== crtP, 4,4'-diaponeurosporene oxygenase, Staphylococcus aureus ==

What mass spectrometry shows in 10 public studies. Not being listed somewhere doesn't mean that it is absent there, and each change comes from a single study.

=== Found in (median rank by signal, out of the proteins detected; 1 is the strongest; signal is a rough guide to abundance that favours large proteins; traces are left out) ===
- cultured cells  rank 600 of 1500 (8 studies, middle half 390 to 740)

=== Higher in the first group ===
- cells of Staphylococcus aureus USA300 LAC grown in TSB; 6 h vs 3 h of growth: 3.9x (n=4)
- cells of Staphylococcus aureus USA300 LAC grown in TSB; 16 h vs 3 h of growth: 9.8x (n=4)

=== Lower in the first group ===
- Staphylococcus aureus USA300 JE2 strains grown in Mueller-Hinton broth; monensin-resistant mutant 2 vs susceptible parent strain: 5.8x (n=2)
- Staphylococcus aureus USA300 JE2 strains grown in Mueller-Hinton broth; monensin-resistant mutant 4 vs susceptible parent strain: 6.9x (n=2)
- Staphylococcus aureus USA300 LAC wild-type cells grown in TSB; 500 µM 2,2-dipyridyl (6 h) vs untreated: 2.1x (n=3)
- Staphylococcus aureus USA300 Lac (JE2) cells; 6 µM L15 (5 h) vs DMSO: 3.5x (n=4)

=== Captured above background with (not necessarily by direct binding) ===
- probe-labelled proteins enriched from live Staphylococcus aureus USA300 TnpdxS cells; PL10 probe enrichment vs DMSO: 12x (n=3)